# TGGT1_258690, 5-aminolevulinic acid synthase domain-containing protein in Toxoplasma gondii

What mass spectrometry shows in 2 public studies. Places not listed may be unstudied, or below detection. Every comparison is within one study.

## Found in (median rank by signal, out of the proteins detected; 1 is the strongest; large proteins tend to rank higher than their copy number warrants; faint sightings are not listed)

tachyzoites [no. 3100 of 5300 (1 study)]

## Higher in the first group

Toxoplasma gondii tachyzoites (RH dKU80 background) complemented with TgPRO, grown in human fibroblasts and isolated; 1% oxygen vs 21% oxygen, in parasites with wild-type TgPRO: 2.5× (n=3)
Toxoplasma gondii tachyzoites (RH dKU80 background) complemented with TgPRO, grown in human fibroblasts and isolated; 1% oxygen vs 21% oxygen, in parasites with RNA-binding-deficient TgPRO mutant: 2.1× (n=3)